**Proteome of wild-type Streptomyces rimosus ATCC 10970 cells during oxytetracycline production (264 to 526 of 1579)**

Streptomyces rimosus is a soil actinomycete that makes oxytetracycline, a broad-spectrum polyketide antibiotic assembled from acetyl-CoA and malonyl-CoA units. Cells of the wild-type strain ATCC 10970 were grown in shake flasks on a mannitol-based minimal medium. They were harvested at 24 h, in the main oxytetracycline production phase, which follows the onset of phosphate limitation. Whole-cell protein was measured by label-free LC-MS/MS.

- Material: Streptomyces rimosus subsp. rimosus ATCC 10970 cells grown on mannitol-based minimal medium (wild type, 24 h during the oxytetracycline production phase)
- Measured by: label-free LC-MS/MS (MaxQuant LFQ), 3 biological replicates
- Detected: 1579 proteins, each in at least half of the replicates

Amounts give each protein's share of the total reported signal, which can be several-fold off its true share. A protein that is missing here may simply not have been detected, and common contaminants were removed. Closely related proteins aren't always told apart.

rank	gene_or_accession	protein_name	amount (%)	seen_in
264	SRIMR7_22400	50S ribosomal protein L18	0.074	3/3
265	SRIMR7_28900	KHG/KDPG aldolase	0.074	3/3
266	SRIMR7_36850	Uncharacterized protein	0.073	3/3
267	SRIMR7_01170	Leucine-responsive regulatory protein	0.072	3/3
268	SRIMR7_22415	50S ribosomal protein L15	0.072	3/3
269	SRIMR7_38245	3-oxoacyl-[acyl-carrier-protein] reductase FabG	0.072	3/3
270	SRIMR7_30240	Adenosine kinase	0.072	3/3
271	SRIMR7_01145	Uncharacterized protein	0.071	3/3
272	SRIMR7_05860	Isopentenyl-diphosphate Delta-isomerase	0.071	3/3
273	SRIMR7_22345	50S ribosomal protein L22	0.071	3/3
274	SRIMR7_07040	Zinc-type alcohol dehydrogenase-like protein	0.07	3/3
275	SRIMR7_15095	Succinate dehydrogenase iron-sulfur subunit	0.07	3/3
276	SRIMR7_13620	putative adenylyltransferase/sulfurtransferase MoeZ	0.07	3/3
277	SRIMR7_36295	Uncharacterized protein	0.069	3/3
278	SRIMR7_11010	Ribosome-recycling factor	0.069	3/3
279	SRIMR7_19150	Serine--tRNA ligase	0.069	3/3
280	SRIMR7_27290	Leucine--tRNA ligase	0.069	3/3
281	SRIMR7_17270	2-amino-4-hydroxy-6-hydroxymethyldihydropteridine pyrophosphokinase	0.068	3/3
282	SRIMR7_34370	Helix-turn-helix protein	0.068	3/3
283	SRIMR7_12440	Glyoxalase/Bleomycin resistance protein/Dioxygenase superfamily protein	0.068	3/3
284	SRIMR7_19665	Thioredoxin reductase	0.068	3/3
285	SRIMR7_31340	2-dehydro-3-deoxygluconokinase	0.068	3/3
286	SRIMR7_04425	YjbQ family protein	0.068	3/3
287	SRIMR7_20285	Methionine--tRNA ligase	0.068	3/3
288	SRIMR7_27210	Peptidase M48 domain-containing protein	0.067	3/3
289	SRIMR7_15325	Betaine aldehyde dehydrogenase	0.066	3/3
290	SRIMR7_20070	3-methyl-2-oxobutanoate dehydrogenase subunit beta	0.066	3/3
291	SRIMR7_27450	S-(hydroxymethyl)mycothiol dehydrogenase	0.066	3/3
292	SRIMR7_17825	Endoribonuclease L-PSP	0.065	3/3
293	SRIMR7_30250	Cytochrome c oxidase subunit 2 precursor	0.065	3/3
294	SRIMR7_13250	Serine-protein kinase RsbW	0.065	3/3
295	SRIMR7_33425	Proteasome subunit alpha	0.065	3/3
296	SRIMR7_01005	Uncharacterized protein	0.064	3/3
297	SRIMR7_32150	putative kinase inhibitor	0.064	3/3
298	SRIMR7_33630	Phenylalanine--tRNA ligase alpha subunit	0.064	3/3
299	SRIMR7_13380	Peptide deformylase	0.063	3/3
300	SRIMR7_10720	hypothetical protein	0.063	3/3
301	SRIMR7_01155	Undecaprenyl-phosphate mannosyltransferase	0.063	3/3
302	SRIMR7_00860	Putative nitroreductase	0.062	3/3
303	SRIMR7_31350	L-threonine 3-dehydrogenase	0.062	3/3
304	SRIMR7_05795	Squalene--hopene cyclase	0.062	3/3
305	SRIMR7_35995	Long-chain-fatty-acid--CoA ligase	0.062	3/3
306	SRIMR7_12315	Thioredoxin	0.062	3/3
307	SRIMR7_09865	Potassium-transporting ATPase C chain	0.062	3/3
308	SRIMR7_31315	putative metallo-hydrolase	0.062	3/3
309	SRIMR7_30800	Phosphoribosyl isomerase A	0.062	3/3
310	SRIMR7_10670	WXG domain conatining protein	0.062	3/3
311	SRIMR7_10665	6 kDa early secretory antigenic target	0.061	3/3
312	SRIMR7_10745	Proline--tRNA ligase	0.061	3/3
313	SRIMR7_08590	UDP-N-acetylmuramate--L-alanine ligase	0.061	3/3
314	SRIMR7_36105	Short-chain reductase protein NovJ	0.06	3/3
315	SRIMR7_14750	Putative esterase	0.06	3/3
316	SRIMR7_22375	50S ribosomal protein L24	0.06	3/3
317	SRIMR7_12655	Homoserine dehydrogenase	0.059	3/3
318	SRIMR7_22005	Fumarylacetoacetate (FAA) hydrolase family protein	0.059	3/3
319	SRIMR7_18395	Uracil phosphoribosyltransferase	0.059	3/3
320	SRIMR7_08700	Chlorite dismutase precursor	0.059	3/3
321	SRIMR7_01325	DNA-binding protein	0.059	3/3
322	SRIMR7_15685	GMP synthase [glutamine-hydrolyzing]	0.059	3/3
323	SRIMR7_11735	Aspartyl/glutamyl-tRNA(Asn/Gln) amidotransferase subunit B	0.058	3/3
324	SRIMR7_22270	30S ribosomal protein S12	0.058	3/3
325	SRIMR7_36810	Uncharacterized protein	0.058	3/3
326	SRIMR7_37745	alanine dehydrogenase	0.058	3/3
327	SRIMR7_22355	50S ribosomal protein L16	0.057	3/3
328	SRIMR7_17120	Nucleoid-associated protein Lsr2	0.057	3/3
329	SRIMR7_25300	UDP-glucose 4-epimerase	0.057	3/3
330	SRIMR7_32030	Enoyl-[acyl-carrier-protein] reductase	0.057	3/3
331	SRIMR7_35815	Glucose-specific phosphotransferase enzyme IIA component	0.056	3/3
332	SRIMR7_22155	putative nucleotide-binding protein	0.056	3/3
333	SRIMR7_21555	Lysine--tRNA ligase	0.055	3/3
334	SRIMR7_10420	Pyridoxamine 5-phosphate oxidase	0.055	3/3
335	SRIMR7_14170	Fructose-1,6-bisphosphatase class 2	0.055	3/3
336	SRIMR7_12260	Pyrophosphate--fructose 6-phosphate 1-phosphotransferase	0.055	3/3
337	SRIMR7_12505	3-hydroxybutyryl-CoA dehydrogenase	0.055	3/3
338	SRIMR7_34290	30S ribosomal protein S4	0.055	3/3
339	SRIMR7_27075	Valine--tRNA ligase	0.055	3/3
340	SRIMR7_13220	Antitoxin	0.054	3/3
341	SRIMR7_12925	NB-ARC domain protein	0.054	3/3
342	SRIMR7_11695	Non-hemolytic phospholipase C precursor	0.054	3/3
343	SRIMR7_26985	Ribose-5-phosphate isomerase B	0.054	3/3
344	SRIMR7_25350	Peptide chain release factor 2	0.054	3/3
345	SRIMR7_19725	DNA polymerase III subunit beta	0.053	3/3
346	SRIMR7_27195	Gamma-glutamyl phosphate reductase	0.053	3/3
347	SRIMR7_16210	Trehalose-phosphate synthase	0.053	3/3
348	SRIMR7_11745	Glutamyl-tRNA(Gln) amidotransferase subunit A	0.053	3/3
349	SRIMR7_22360	50S ribosomal protein L29	0.053	3/3
350	SRIMR7_11365	3-isopropylmalate dehydratase large subunit	0.053	3/3
351	SRIMR7_20235	putative M18 family aminopeptidase 2	0.053	3/3
352	SRIMR7_13485	UPF0182 protein SRIMR7_13485	0.052	3/3
353	SRIMR7_31020	Proteins of 100 residues with WXG	0.052	3/3
354	SRIMR7_31160	DNA polymerase I	0.052	3/3
355	SRIMR7_01290	EPTC-inducible aldehyde dehydrogenase	0.052	3/3
356	SRIMR7_07260	Glycerate 2-kinase	0.052	3/3
357	SRIMR7_28750	Maleylpyruvate isomerase family mycothiol-dependent enzyme	0.052	3/3
358	SRIMR7_24035	UTP--glucose-1-phosphate uridylyltransferase	0.052	3/3
359	SRIMR7_21065	phosphoribosylformylglycinamidine synthase subunit PurS	0.052	3/3
360	SRIMR7_07380	F420-dependent glucose-6-phosphate dehydrogenase	0.052	3/3
361	SRIMR7_22495	Phosphoglucosamine mutase	0.052	3/3
362	SRIMR7_29475	Peptidyl-prolyl cis-trans isomerase A	0.052	3/3
363	SRIMR7_33415	Prokaryotic ubiquitin-like protein Pup	0.051	3/3
364	SRIMR7_12650	Threonine synthase	0.051	3/3
365	SRIMR7_20800	DUF3151 domain-containing protein	0.051	3/3
366	SRIMR7_14740	Biotin carboxylase	0.05	3/3
367	SRIMR7_12715	Methoxymalonate biosynthesis protein	0.05	3/3
368	SRIMR7_25960	Ribonucleotide monophosphatase NagD	0.05	3/3
369	SRIMR7_10550	30S ribosomal protein S15	0.05	3/3
370	SRIMR7_05920	SalK	0.05	3/3
371	SRIMR7_21070	Phosphoribosylformylglycinamidine synthase 1	0.05	3/3
372	SRIMR7_13465	Uncharacterized protein	0.05	3/3
373	SRIMR7_11635	Acetolactate synthase small subunit	0.049	3/3
374	SRIMR7_22865	GNAT family N-acetyltransferase	0.049	3/3
375	SRIMR7_05770	Putrescine aminotransferase	0.049	3/3
376	SRIMR7_22330	50S ribosomal protein L23	0.049	3/3
377	SRIMR7_24310	Uncharacterized protein	0.048	3/3
378	SRIMR7_02745	ANTAR domain protein	0.048	3/3
379	SRIMR7_16720	Glyoxalase-like domain protein	0.048	3/3
380	SRIMR7_32605	Chaperone protein HtpG	0.048	3/3
381	SRIMR7_17330	Inorganic pyrophosphatase	0.048	3/3
382	SRIMR7_20990	Phosphoribosylamine--glycine ligase	0.047	3/3
383	SRIMR7_15825	Citrate synthase 1	0.047	3/3
384	SRIMR7_30505	5,10-methylenetetrahydrofolate reductase	0.046	3/3
385	SRIMR7_36285	Peptide chain release factor 1	0.046	3/3
386	SRIMR7_07340	DNA-binding transcriptional repressor ArsR	0.046	3/3
387	SRIMR7_21940	NADH-quinone oxidoreductase subunit E	0.046	3/3
388	SRIMR7_38495	DUF3140 domain-containing protein	0.046	3/3
389	SRIMR7_34340	3-dehydroquinate synthase	0.046	3/3
390	SRIMR7_30575	Beta-carbonic anhydrase 1	0.046	3/3
391	SRIMR7_34255	DUF349 domain-containing protein	0.046	3/3
392	SRIMR7_34380	Aspartate carbamoyltransferase	0.045	3/3
393	SRIMR7_05225	EF hand	0.045	3/3
394	SRIMR7_27175	50S ribosomal protein L27	0.045	3/3
395	SRIMR7_14590	Cystathionine gamma-synthase	0.045	3/3
396	SRIMR7_07225	Crotonyl-CoA reductase	0.045	3/3
397	SRIMR7_27090	Folylpolyglutamate synthase	0.045	3/3
398	SRIMR7_25105	Mannose-6-phosphate isomerase	0.045	3/3
399	SRIMR7_22055	2-oxoglutarate oxidoreductase subunit KorA	0.045	3/3
400	SRIMR7_14185	Fumarate hydratase class I, anaerobic	0.044	3/3
401	SRIMR7_32325	ADP-ribose pyrophosphatase	0.044	3/3
402	SRIMR7_16040	Lipoprotein	0.044	3/3
403	SRIMR7_25285	CDP-glycerol:poly(glycerophosphate) glycerophosphotransferase	0.044	3/3
404	SRIMR7_27570	2-isopropylmalate synthase	0.044	3/3
405	SRIMR7_27100	Nucleoside diphosphate kinase	0.044	3/3
406	SRIMR7_22165	putative sugar epimerase YhfK	0.043	3/3
407	SRIMR7_22370	50S ribosomal protein L14	0.042	3/3
408	SRIMR7_08410	dTDP-glucose 4,6-dehydratase	0.042	3/3
409	SRIMR7_07185	Polyketide cyclase / dehydrase and lipid transport	0.042	3/3
410	SRIMR7_28090	Putative NADP-dependent oxidoreductase YfmJ	0.042	3/3
411	SRIMR7_34160	Lactonase, 7-bladed beta-propeller	0.042	3/3
412	SRIMR7_31285	Glycerophosphoryl diester phosphodiesterase	0.042	3/3
413	SRIMR7_22050	2-oxoglutarate oxidoreductase subunit KorB	0.042	3/3
414	SRIMR7_34270	Histidine--tRNA ligase	0.042	3/3
415	SRIMR7_25795	Putative peroxiredoxin	0.042	3/3
416	SRIMR7_34395	Carbamoyl-phosphate synthase small chain	0.042	3/3
417	SRIMR7_22450	30S ribosomal protein S11	0.042	3/3
418	SRIMR7_27830	Stress-induced bacterial acidophilic repeat motif protein	0.042	3/3
419	SRIMR7_11575	Branched-chain-amino-acid aminotransferase	0.042	3/3
420	SRIMR7_08420	Glycosyl transferase family 2	0.042	3/3
421	SRIMR7_01330	Cold shock protein ScoF	0.041	3/3
422	SRIMR7_12660	Diaminopimelate decarboxylase	0.041	3/3
423	SRIMR7_10535	4-hydroxy-tetrahydrodipicolinate reductase	0.041	3/3
424	SRIMR7_09925	Uncharacterized protein	0.041	3/3
425	SRIMR7_32695	Glyoxalase-like domain protein	0.04	3/3
426	SRIMR7_25740	PTS system glucose-specific EIICB component	0.04	3/3
427	SRIMR7_08435	Glycosyl transferases group 1	0.04	3/3
428	SRIMR7_18080	Prolyl endopeptidase	0.04	3/3
429	SRIMR7_11165	Signal recognition particle protein	0.04	3/3
430	SRIMR7_23140	D-alanyl-D-alanine carboxypeptidase DacF precursor	0.04	3/3
431	SRIMR7_14555	Transcription elongation factor GreA	0.04	3/3
432	SRIMR7_16055	Cold shock-like protein CspD	0.04	3/3
433	SRIMR7_08150	Fatty acyl-CoA reductase	0.039	3/3
434	SRIMR7_08765	Fatty acid oxidation complex subunit alpha	0.039	3/3
435	SRIMR7_07075	DUF5107 domain-containing protein	0.039	3/3
436	SRIMR7_24925	N5-carboxyaminoimidazole ribonucleotide mutase	0.039	3/3
437	SRIMR7_36685	DUF5709 domain-containing protein	0.039	3/3
438	SRIMR7_33855	Acetylglutamate kinase	0.039	3/3
439	SRIMR7_08760	3-oxoadipyl-CoA/3-oxo-5,6-dehydrosuberyl-CoA thiolase	0.039	3/3
440	SRIMR7_34610	6,7-dimethyl-8-ribityllumazine synthase	0.038	3/3
441	SRIMR7_09840	KDP operon transcriptional regulatory protein KdpE	0.038	3/3
442	SRIMR7_13515	Hydrolase	0.038	3/3
443	SRIMR7_30255	Cytochrome c oxidase subunit 1	0.038	3/3
444	SRIMR7_30495	DNA-binding protein	0.037	3/3
445	SRIMR7_12585	ATP synthase subunit c	0.037	2/3
446	SRIMR7_19765	Secreted protein	0.037	3/3
447	SRIMR7_17855	Yqey-like protein	0.037	3/3
448	SRIMR7_33125	DUF1611 domain-containing protein	0.037	3/3
449	SRIMR7_15190	Serine hydroxymethyltransferase	0.037	3/3
450	SRIMR7_33615	50S ribosomal protein L20	0.037	3/3
451	SRIMR7_19670	Thioredoxin-1	0.036	3/3
452	SRIMR7_34620	ATP phosphoribosyltransferase	0.036	3/3
453	SRIMR7_07565	metal-dependent hydrolase	0.036	3/3
454	SRIMR7_20060	Transcriptional regulatory protein DevR (DosR)	0.036	3/3
455	SRIMR7_06690	T-protein	0.036	3/3
456	SRIMR7_35145	PTS-dependent dihydroxyacetone kinase, phosphotransferase subunit DhaM	0.036	3/3
457	SRIMR7_17830	DUF4177 domain-containing protein	0.036	3/3
458	SRIMR7_10090	RNA polymerase principal sigma factor HrdB	0.036	3/3
459	SRIMR7_31885	Helix-turn-helix domain-containing protein	0.035	3/3
460	SRIMR7_00095	Uncharacterized protein	0.035	3/3
461	SRIMR7_20760	putative N-succinyldiaminopimelate aminotransferase DapC	0.035	3/3
462	SRIMR7_22190	bifunctional enoyl-CoA hydratase/phosphate acetyltransferase	0.035	3/3
463	SRIMR7_21300	General stress protein 69	0.035	3/3
464	SRIMR7_11885	putative D,D-dipeptide-binding periplasmic protein DdpA precursor	0.035	3/3
465	SRIMR7_10505	Putative ribonuclease J	0.035	3/3
466	SRIMR7_33440	Pup--protein ligase	0.035	3/3
467	SRIMR7_09910	dUTPase	0.035	3/3
468	SRIMR7_24525	Cellulose-binding protein	0.035	3/3
469	SRIMR7_07930	Acetyl-coenzyme A synthetase	0.035	3/3
470	SRIMR7_21685	Glutamate-1-semialdehyde 2,1-aminomutase 2	0.035	3/3
471	SRIMR7_08165	Diguanylate cyclase	0.035	3/3
472	SRIMR7_00905	Cold shock protein CspV	0.035	3/3
473	SRIMR7_15805	Iron-dependent repressor IdeR	0.034	3/3
474	SRIMR7_20065	3-methyl-2-oxobutanoate dehydrogenase subunit alpha	0.034	3/3
475	SRIMR7_32315	Trehalase	0.034	3/3
476	SRIMR7_11770	putative oxidoreductase	0.034	3/3
477	SRIMR7_06275	Carboxyvinyl-carboxyphosphonate phosphorylmutase	0.034	3/3
478	SRIMR7_14780	putative phosphomannomutase	0.034	3/3
479	SRIMR7_08585	Peptide methionine sulfoxide reductase MsrB	0.034	3/3
480	SRIMR7_30965	Glutamate synthase	0.034	3/3
481	SRIMR7_25525	Beta-hexosaminidase	0.034	3/3
482	SRIMR7_20270	Aspartate--tRNA ligase	0.034	3/3
483	SRIMR7_20445	Alkaline phosphatase precursor	0.034	3/3
484	SRIMR7_28885	Putative zinc ribbon domain protein	0.034	3/3
485	SRIMR7_33225	L-cysteine:1D-myo-inositol 2-amino-2-deoxy-alpha-D-glucopyranoside ligase	0.034	3/3
486	SRIMR7_13300	Glucosamine-6-phosphate deaminase	0.034	3/3
487	SRIMR7_22230	50S ribosomal protein L11	0.033	3/3
488	SRIMR7_28285	General stress protein 16U	0.033	3/3
489	SRIMR7_27815	Ferritin-like domain-containing protein	0.033	3/3
490	SRIMR7_08185	Methionine aminopeptidase 1	0.033	3/3
491	SRIMR7_16380	DUF461 domain-containing protein	0.033	3/3
492	SRIMR7_30895	Indole-3-glycerol phosphate synthase	0.033	3/3
493	SRIMR7_32135	Modulator of FtsH protease HflK	0.033	3/3
494	SRIMR7_07385	D-hydantoinase	0.033	3/3
495	SRIMR7_21935	NADH-quinone oxidoreductase subunit 4	0.033	3/3
496	SRIMR7_06510	Phenyloxazoline synthase MbtB	0.033	3/3
497	SRIMR7_24930	Membrane dipeptidase (Peptidase family M19)	0.033	3/3
498	SRIMR7_07345	zeta-carotene-forming phytoene desaturase	0.033	3/3
499	SRIMR7_04825	Lysylphosphatidylglycerol biosynthesis bifunctional protein LysX	0.033	3/3
500	SRIMR7_32125	putative ABC transporter ATP-binding protein YlmA	0.033	3/3
501	SRIMR7_04765	Major membrane protein I	0.033	3/3
502	SRIMR7_14815	Putative aldehyde dehydrogenase AldA	0.033	3/3
503	SRIMR7_36405	Flavin reductase like domain protein	0.032	3/3
504	SRIMR7_04760	Major membrane protein I	0.032	3/3
505	SRIMR7_12630	50S ribosomal protein L31	0.032	3/3
506	SRIMR7_20035	Bacterial proteasome activator	0.032	3/3
507	SRIMR7_22695	Aerobic glycerol-3-phosphate dehydrogenase	0.032	3/3
508	SRIMR7_10705	Ribosome-binding factor A	0.032	3/3
509	SRIMR7_15180	Tryptophan--tRNA ligase	0.032	3/3
510	SRIMR7_19680	putative chromosome-partitioning protein ParB	0.032	3/3
511	SRIMR7_08735	Uroporphyrinogen decarboxylase	0.031	3/3
512	SRIMR7_33605	Translation initiation factor IF-3	0.031	3/3
513	SRIMR7_22195	bifunctional enoyl-CoA hydratase/phosphate acetyltransferase	0.031	3/3
514	SRIMR7_34425	DNA-directed RNA polymerase subunit omega	0.031	3/3
515	SRIMR7_26005	NlpC/P60 domain-containing protein	0.031	3/3
516	SRIMR7_10925	Aminodeoxyfutalosine deaminase	0.031	3/3
517	SRIMR7_14295	PhoH-like protein	0.031	3/3
518	SRIMR7_26890	allantoicase	0.031	3/3
519	SRIMR7_08830	FG-GAP repeat protein	0.031	3/3
520	SRIMR7_24720	Putative cystathionine beta-synthase	0.031	3/3
521	SRIMR7_07940	PRC domain containing protein	0.031	3/3
522	SRIMR7_21550	Arginine--tRNA ligase	0.031	3/3
523	SRIMR7_32510	Gas vesicle synthesis protein GvpL/GvpF	0.03	3/3
524	SRIMR7_07560	Exodeoxyribonuclease III	0.03	3/3
525	SRIMR7_21930	NADH-quinone oxidoreductase subunit C 1	0.03	3/3
526	SRIMR7_30665	Isoleucine--tRNA ligase	0.03	3/3